Title: Proteins co-purified with N-terminally truncated VAPA compared with a His-GFP control in cultured human cells

VAPA anchors partner proteins to the endoplasmic reticulum by binding their FFAT motifs through its N-terminal MSP domain. A patient nonsense variant near the start of VAPA is partly bypassed by translation from a later start codon, which produces an N-terminally shortened protein. His-tagged versions of this truncated VAPA and of GFP were purified from cultured human cells to see which proteins the shortened form still captures.

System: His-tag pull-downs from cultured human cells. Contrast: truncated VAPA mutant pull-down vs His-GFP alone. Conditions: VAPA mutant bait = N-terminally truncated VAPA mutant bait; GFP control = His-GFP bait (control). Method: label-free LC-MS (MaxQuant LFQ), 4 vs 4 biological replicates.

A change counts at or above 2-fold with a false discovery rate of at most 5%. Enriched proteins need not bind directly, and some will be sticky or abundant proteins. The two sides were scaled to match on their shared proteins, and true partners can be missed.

Of 3584 proteins compared, 1 was enriched.

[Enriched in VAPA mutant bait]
gene name	name	fold	consistent replicates
VAPA	Vesicle-associated membrane protein-associated protein A	7.1-fold	4/4

Apart from VAPA itself, no protein passed the threshold for enrichment over the GFP control. The truncated bait was recovered at a much lower level than full-length VAPA, so weaker bait capture may add to the loss of partners.